# Hydrocortisone versus vehicle in human H1944 lung adenocarcinoma cells: whole proteome

Human H1944 lung adenocarcinoma cells were deprived of steroid hormones and then treated for 48 hours with 2.75 µM hydrocortisone or vehicle. Hydrocortisone activates the glucocorticoid receptor, a transcription factor with broad effects on metabolism and inflammation. The study reports that in this line glucocorticoids bring on a reversible, non-dividing, drug-tolerant state driven by the cell cycle inhibitor p57.

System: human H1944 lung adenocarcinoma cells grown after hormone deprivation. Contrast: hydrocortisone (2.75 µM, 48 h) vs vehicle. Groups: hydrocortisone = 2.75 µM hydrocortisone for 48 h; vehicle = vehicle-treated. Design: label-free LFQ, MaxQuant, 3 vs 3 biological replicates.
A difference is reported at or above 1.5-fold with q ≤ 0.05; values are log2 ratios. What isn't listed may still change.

Of 2349 proteins tested, 96 were higher and 52 lower in “hydrocortisone” than in “vehicle”.

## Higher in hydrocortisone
* SDS L-serine dehydratase/L-threonine deaminase [P20132]: +3.3, 3/3 agree, q=0.0005
* MUC1 Mucin-1 [P15941]: +2.9, 3/3 agree, q=0.002
* AHNAK Neuroblast differentiation-associated protein AHNAK [Q09666]: +2.7, 3/3 agree, q=0.0005
* SHMT1 Serine hydroxymethyltransferase, cytosolic [P34896]: +2.6, 3/3 agree, q=0.003
* LMO7 LIM domain only protein 7 [Q8WWI1]: +2.4, 3/3 agree, q=0.03
* NDRG1 Protein NDRG1 [Q92597]: +2.0, 3/3 agree, q=0.04
* ACSL1 Long-chain-fatty-acid--CoA ligase 1 [P33121]: +1.8, 3/3 agree, q=0.01
* HIP1R Huntingtin-interacting protein 1-related protein [O75146]: +1.8, 3/3 agree, q=0.01
* TMT1A Thiol S-methyltransferase TMT1A [Q9H8H3]: +1.7, 3/3 agree, q=0.01
* STOM Stomatin [P27105]: +1.7, 3/3 agree, q=0.0005
* S100A16 Protein S100-A16 [Q96FQ6]: +1.6, 3/3 agree, q=0.004
* S100A14 Protein S100-A14 [Q9HCY8]: +1.6, 3/3 agree, q=0.01
* C3 Complement C3 [P01024]: +1.5, 3/3 agree, q=0.01
* ADH6 Alcohol dehydrogenase 6 [P28332]: +1.5, 3/3 agree, q=0.03
* ACADS Short-chain specific acyl-CoA dehydrogenase, mitochondrial [P16219]: +1.5, 3/3 agree, q=0.03
* ANXA6 Annexin A6 [P08133]: +1.5, 3/3 agree, q=0.0006
* ANPEP Aminopeptidase N [P15144]: +1.5, 3/3 agree, q=0.03
* LCN2 Neutrophil gelatinase-associated lipocalin [P80188]: +1.4, 3/3 agree, q=0.009
* CDC42BPB Serine/threonine-protein kinase MRCK beta [Q9Y5S2]: +1.3, 3/3 agree, q=0.009
* RIDA 2-iminobutanoate/2-iminopropanoate deaminase [P52758]: +1.3, 3/3 agree, q=0.01
* CLMN Calmin [Q96JQ2]: +1.3, 3/3 agree, q=0.02
* S100A10 Protein S100-A10 [P60903]: +1.3, 3/3 agree, q=0.03
* TMEM43 Transmembrane protein 43 [Q9BTV4]: +1.3, 3/3 agree, q=0.009
* CMPK1 UMP-CMP kinase [P30085]: +1.2, 3/3 agree, q=0.002
* H6PD GDH/6PGL endoplasmic bifunctional protein [O95479]: +1.2, 3/3 agree, q=0.009
* SELENBP1 Methanethiol oxidase [Q13228]: +1.2, 3/3 agree, q=0.02
* PYGB Glycogen phosphorylase, brain form [P11216]: +1.2, 3/3 agree, q=0.009
* FXYD2 Sodium/potassium-transporting ATPase subunit gamma [P54710]: +1.2, 2/2 agree, q=0.01
* TACC2 Transforming acidic coiled-coil-containing protein 2 [O95359]: +1.1, 3/3 agree, q=0.01
* NNMT Nicotinamide N-methyltransferase [P40261]: +1.1, 3/3 agree, q=0.01
* CAVIN1 Caveolae-associated protein 1 [Q6NZI2]: +1.1, 3/3 agree, q=0.01
* SLC39A14 Metal cation symporter ZIP14 [Q15043]: +1.1, 3/3 agree, q=0.01
* ALDH3B1 Aldehyde dehydrogenase family 3 member B1 [P43353]: +1.1, 3/3 agree, q=0.01
* C11orf54 Ester hydrolase C11orf54 [Q9H0W9]: +1.1, 3/3 agree, q=0.006
* GLUL Glutamine synthetase [P15104]: +1.1, 3/3 agree, q=0.01
* HPCAL1 Hippocalcin-like protein 1 [P37235]: +1.1, 3/3 agree, q=0.007
* PACSIN2 Protein kinase C and casein kinase substrate in neurons protein 2 [Q9UNF0]: +1.1, 3/3 agree, q=0.009
* PNPO Pyridoxine-5'-phosphate oxidase [Q9NVS9]: +1.0, 3/3 agree, q=0.02
* PALLD Palladin [Q8WX93]: +1.0, 3/3 agree, q=0.01
* OPLAH 5-oxoprolinase [O14841]: +1.0, 3/3 agree, q=0.01
* ATP1A1 Sodium/potassium-transporting ATPase subunit alpha-1 [P05023]: +1.0, 3/3 agree, q=0.004
* CALD1 Caldesmon [Q05682]: +1.0, 3/3 agree, q=0.007
* PON2 Serum paraoxonase/arylesterase 2 [Q15165]: +1.0, 3/3 agree, q=0.004
* PDLIM1 PDZ and LIM domain protein 1 [O00151]: +1.0, 3/3 agree, q=0.01
* ANXA2/ANXA2P2 Annexin A2 [P07355]: +1.0, 3/3 agree, q=0.01
* ATP2B4 Plasma membrane calcium-transporting ATPase 4 [P23634]: +1.0, 3/3 agree, q=0.03
* ATP1B1 Sodium/potassium-transporting ATPase subunit beta-1 [P05026]: +0.9, 3/3 agree, q=0.004
* GOT1 Aspartate aminotransferase, cytoplasmic [P17174]: +0.9, 3/3 agree, q=0.01
* CAPG Macrophage-capping protein [P40121]: +0.9, 3/3 agree, q=0.02
* ACOT7 Cytosolic acyl coenzyme A thioester hydrolase [O00154]: +0.9, 3/3 agree, q=0.02
* SMPDL3B Acid sphingomyelinase-like phosphodiesterase 3b [Q92485]: +0.9, 3/3 agree, q=0.01
* COQ9 Ubiquinone biosynthesis protein COQ9, mitochondrial [O75208]: +0.9, 3/3 agree, q=0.02
* MAP2K1 Dual specificity mitogen-activated protein kinase kinase 1 [Q02750]: +0.9, 3/3 agree, q=0.01
* CDH17 Cadherin-17 [Q12864]: +0.9, 3/3 agree, q=0.01
* TAX1BP3 Tax1-binding protein 3 [O14907]: +0.8, 2/2 agree, q=0.04
* CAT Catalase [P04040]: +0.8, 3/3 agree, q=0.02
* NIBAN2 Protein Niban 2 [Q96TA1]: +0.8, 3/3 agree, q=0.03
* CDA Cytidine deaminase [P32320]: +0.8, 3/3 agree, q=0.04
* VASP Vasodilator-stimulated phosphoprotein [P50552]: +0.8, 3/3 agree, q=0.01
* EPS8L2 Epidermal growth factor receptor kinase substrate 8-like protein 2 [Q9H6S3]: +0.8, 3/3 agree, q=0.01
* TXN2 Thioredoxin, mitochondrial [Q99757]: +0.8, 3/3 agree, q=0.04
* PAK2 Serine/threonine-protein kinase PAK 2 [Q13177]: +0.7, 3/3 agree, q=0.04
* GRHPR Glyoxylate reductase/hydroxypyruvate reductase [Q9UBQ7]: +0.7, 3/3 agree, q=0.01
* CYB5A Cytochrome b5 [P00167]: +0.7, 3/3 agree, q=0.01
* PRDX6 Peroxiredoxin-6 [P30041]: +0.7, 3/3 agree, q=0.02
* LGALS3 Galectin-3 [P17931]: +0.7, 3/3 agree, q=0.02
* MMUT Methylmalonyl-CoA mutase, mitochondrial [P22033]: +0.7, 3/3 agree, q=0.04
* CCDC6 Coiled-coil domain-containing protein 6 [Q16204]: +0.7, 3/3 agree, q=0.05
* CORO1B Coronin-1B [Q9BR76]: +0.7, 3/3 agree, q=0.04
* WASL Actin nucleation-promoting factor WASL [O00401]: +0.7, 3/3 agree, q=0.03
* CDH1 Cadherin-1 [P12830]: +0.7, 3/3 agree, q=0.04
* LAMA5 Laminin subunit alpha-5 [O15230]: +0.7, 3/3 agree, q=0.04
* APOL2 Apolipoprotein L2 [Q9BQE5]: +0.6, 3/3 agree, q=0.03
* PRKAR2A cAMP-dependent protein kinase type II-alpha regulatory subunit [P13861]: +0.6, 3/3 agree, q=0.03
* COX6C Cytochrome c oxidase subunit 6C [P09669]: +0.6, 3/3 agree, q=0.03
* TLN1 Talin-1 [Q9Y490]: +0.6, 3/3 agree, q=0.02
* HIBCH 3-hydroxyisobutyryl-CoA hydrolase, mitochondrial [Q6NVY1]: +0.6, 3/3 agree, q=0.04
* APRT Adenine phosphoribosyltransferase [P07741]: +0.6, 3/3 agree, q=0.03
* VAMP8 Vesicle-associated membrane protein 8 [Q9BV40]: +0.6, 3/3 agree, q=0.03
* ACTA1/ACTC1/ACTA2/… Actin, alpha skeletal muscle [P68133]: +0.6, 3/3 agree, q=0.05
* CTNNB1 Catenin beta-1 [P35222]: +0.6, 3/3 agree, q=0.02
* FLNB Filamin-B [O75369]: +0.6, 3/3 agree, q=0.02
* NIT2 Omega-amidase NIT2 [Q9NQR4]: +0.6, 3/3 agree, q=0.04
* STX12 Syntaxin-12 [Q86Y82]: +0.6, 3/3 agree, q=0.05
* CTNNA1 Catenin alpha-1 [P35221]: +0.6, 3/3 agree, q=0.03
* ARPC5 Actin-related protein 2/3 complex subunit 5 [O15511]: +0.6, 3/3 agree, q=0.04

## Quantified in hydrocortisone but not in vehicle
* MT2A/MT1M/MT1G/… Metallothionein-2 [P02795]: 3/3 replicates
* MAOA Amine oxidase [flavin-containing] A [P21397]: 3/3 replicates
* ALPP/ALPG Alkaline phosphatase, placental type [P05187]: 3/3 replicates
* ACSF2 Medium-chain acyl-CoA ligase ACSF2, mitochondrial [Q96CM8]: 3/3 replicates
* CDH16 Cadherin-16 [O75309]: 3/3 replicates
* PPL Periplakin [O60437]: 3/3 replicates
* ACSL5 Long-chain-fatty-acid--CoA ligase 5 [Q9ULC5]: 3/3 replicates
* ALDH1L1 Cytosolic 10-formyltetrahydrofolate dehydrogenase [O75891]: 3/3 replicates
* OLAH S-acyl fatty acid synthase thioesterase, medium chain [Q9NV23]: 3/3 replicates
* SYNE2 Nesprin-2 [Q8WXH0]: 3/3 replicates

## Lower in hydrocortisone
* ISG15 Ubiquitin-like protein ISG15 [P05161]: -2.8, 3/3 agree, q=0.004
* MX1 Interferon-induced GTP-binding protein Mx1 [P20591]: -2.4, 2/2 agree, q=0.01
* RNF213 E3 ubiquitin-protein ligase RNF213 [Q63HN8]: -2.2, 3/3 agree, q=0.0005
* HMOX1 Heme oxygenase 1 [P09601]: -1.9, 3/3 agree, q=0.007
* ARHGEF2 Rho guanine nucleotide exchange factor 2 [Q92974]: -1.7, 2/2 agree, q=0.04
* OAS3 2'-5'-oligoadenylate synthase 3 [Q9Y6K5]: -1.6, 3/3 agree, q=0.004
* ANXA10 Annexin A10 [Q9UJ72]: -1.5, 3/3 agree, q=0.004
* ASNS Asparagine synthetase [glutamine-hydrolyzing] [P08243]: -1.5, 3/3 agree, q=0.05
* EPB41L2 Band 4.1-like protein 2 [O43491]: -1.5, 3/3 agree, q=0.01
* SQSTM1 Sequestosome-1 [Q13501]: -1.3, 3/3 agree, q=0.03
* SLC30A1 Proton-coupled zinc antiporter SLC30A1 [Q9Y6M5]: -1.3, 3/3 agree, q=0.02
* OAS1 2'-5'-oligoadenylate synthase 1 [P00973]: -1.2, 3/3 agree, q=0.01
* EIF2AK2 Interferon-induced, double-stranded RNA-activated protein kinase [P19525]: -1.2, 3/3 agree, q=0.01
* SCD Stearoyl-CoA desaturase [O00767]: -1.2, 3/3 agree, q=0.03
* GNL2 Nucleolar GTP-binding protein 2 [Q13823]: -1.2, 3/3 agree, q=0.007
* FADS2 Acyl-CoA 6-desaturase [O95864]: -1.1, 3/3 agree, q=0.007
* HAT1 Histone acetyltransferase type B catalytic subunit [O14929]: -1.1, 2/2 agree, q=0.01
* DNAJC10 DnaJ homolog subfamily C member 10 [Q8IXB1]: -1.0, 2/2 agree, q=0.01
* IFI16 Gamma-interferon-inducible protein 16 [Q16666]: -1.0, 3/3 agree, q=0.02
* HEXIM1 Protein HEXIM1 [O94992]: -0.9, 3/3 agree, q=0.01
* MSH2 DNA mismatch repair protein Msh2 [P43246]: -0.9, 3/3 agree, q=0.01
* HSD17B11 Estradiol 17-beta-dehydrogenase 11 [Q8NBQ5]: -0.9, 3/3 agree, q=0.01
* NCEH1 Neutral cholesterol ester hydrolase 1 [Q6PIU2]: -0.9, 2/2 agree, q=0.05
* SMC3 Structural maintenance of chromosomes protein 3 [Q9UQE7]: -0.9, 3/3 agree, q=0.01
* AKR1B1 Aldo-keto reductase family 1 member B1 [P15121]: -0.9, 3/3 agree, q=0.02
* STAT1 Signal transducer and activator of transcription 1-alpha/beta [P42224]: -0.9, 3/3 agree, q=0.01
* HLA-A HLA class I histocompatibility antigen, A alpha chain [P04439]: -0.9, 3/3 agree, q=0.02
* MCM6 DNA replication licensing factor MCM6 [Q14566]: -0.9, 3/3 agree, q=0.01
* MCM5 DNA replication licensing factor MCM5 [P33992]: -0.9, 3/3 agree, q=0.009
* GCHFR GTP cyclohydrolase 1 feedback regulatory protein [P30047]: -0.9, 3/3 agree, q=0.03
* MCM3 DNA replication licensing factor MCM3 [P25205]: -0.8, 3/3 agree, q=0.009
* MCM4 DNA replication licensing factor MCM4 [P33991]: -0.8, 3/3 agree, q=0.01
* CA12 Carbonic anhydrase 12 [O43570]: -0.8, 3/3 agree, q=0.01
* ICAM1 Intercellular adhesion molecule 1 [P05362]: -0.8, 3/3 agree, q=0.03
* CHD4 Chromodomain-helicase-DNA-binding protein 4 [Q14839]: -0.8, 3/3 agree, q=0.01
* CD44 CD44 antigen [P16070]: -0.8, 3/3 agree, q=0.02
* FDFT1 Squalene synthase [P37268]: -0.8, 3/3 agree, q=0.04
* CTSL Procathepsin L [P07711]: -0.7, 3/3 agree, q=0.04
* HLA-C HLA class I histocompatibility antigen, C alpha chain [P10321]: -0.7, 3/3 agree, q=0.02
* MCM2 DNA replication licensing factor MCM2 [P49736]: -0.7, 3/3 agree, q=0.02
* MCM7 DNA replication licensing factor MCM7 [P33993]: -0.7, 3/3 agree, q=0.01
* SRXN1 Sulfiredoxin-1 [Q9BYN0]: -0.7, 3/3 agree, q=0.04
* RBBP7 Histone-binding protein RBBP7 [Q16576]: -0.7, 3/3 agree, q=0.01
* SLC1A5 Neutral amino acid transporter B(0) [Q15758]: -0.7, 3/3 agree, q=0.02
* MAP1B Microtubule-associated protein 1B [P46821]: -0.7, 3/3 agree, q=0.01
* VIM Vimentin [P08670]: -0.7, 3/3 agree, q=0.02
* EIF3F Eukaryotic translation initiation factor 3 subunit F [O00303]: -0.7, 3/3 agree, q=0.04
* SRPRA Signal recognition particle receptor subunit alpha [P08240]: -0.7, 3/3 agree, q=0.05
* IKBIP Inhibitor of nuclear factor kappa-B kinase-interacting protein [Q70UQ0]: -0.6, 3/3 agree, q=0.04
* PRMT1 Protein arginine N-methyltransferase 1 [Q99873]: -0.6, 3/3 agree, q=0.05
* SNRPD3 Small nuclear ribonucleoprotein Sm D3 [P62318]: -0.6, 3/3 agree, q=0.03
* PHF5A PHD finger-like domain-containing protein 5A [Q7RTV0]: -0.6, 3/3 agree, q=0.04

Interferon-stimulated proteins (ISG15, MX1, OAS1, OAS3, EIF2AK2, STAT1, IFI16) fall with treatment, in line with the known anti-inflammatory action of glucocorticoids. The replication licensing factors MCM5, MCM6 and MCM7 also fall, consistent with cells leaving the cycle. Proteins that rise include metallothioneins and serine dehydratase, both long known to be induced by glucocorticoids.